Tmem88 (Transmembrane protein 88), Mus musculus [Q9D0N8]

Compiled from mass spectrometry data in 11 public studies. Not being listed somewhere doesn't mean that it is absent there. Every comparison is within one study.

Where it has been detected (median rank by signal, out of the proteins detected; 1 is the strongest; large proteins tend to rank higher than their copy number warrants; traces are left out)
* brown adipose tissue  no. 3400 of 7900 (1 study)
* heart  no. 2700 of 4900 (3 studies, 2400 to 3100)
* subcutaneous adipose tissue  no. 4900 of 8700 (1 study)
* kidney glomerulus  no. 5100 of 8800 (1 study)
* visceral adipose tissue  no. 5600 of 8700 (1 study)

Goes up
* membrane fraction of bone marrow cells from INR leukemic mice co-cultured with bone marrow endothelial cells | Compound 27 Elovl1 inhibitor (7 days) vs vehicle | 1.8× (n=3)
* kidney of C57BL/6J mice | 4 weeks vs 1 week of age | 1.6× (n=10)
* right ventricle of adult mice | chronic hypoxia vs standard chow diet (normoxia) | 1.6× (n=4)

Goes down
* liver of C57BL/6J mice | 4 weeks vs 1 week of age | 1.8× (n=10)

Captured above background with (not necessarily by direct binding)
* streptavidin pull-downs of V5-FZD4-BioID from mouse bEnd.3 brain endothelial cells vs streptavidin pull-downs of GFP-BioID from mouse bEnd.3 brain endothelial cells | FZD4-BioID pull-down vs GFP-BioID pull-down | 5.6× (n=2)

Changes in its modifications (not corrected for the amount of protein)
* S145 phosphorylation (UID55119): mouse IB10 embryonic stem cells | 0.1 Gy X-rays vs unirradiated, 0.5 h after irradiation | 1.6× higher (n=6)
* S145 phosphorylation (Q9D0N8): quiescent primary lung fibroblasts from mice, grown to confluence in culture | 450 mOsm/l medium vs 350 mOsm/l control, both at 37 °C | 1.6× lower (n=2)
* S145 phosphorylation (Q9D0N8): quiescent primary lung fibroblasts from mice, grown to confluence in culture | 32 °C vs 37 °C, both in 350 mOsm/l medium | 2.2× lower (n=2)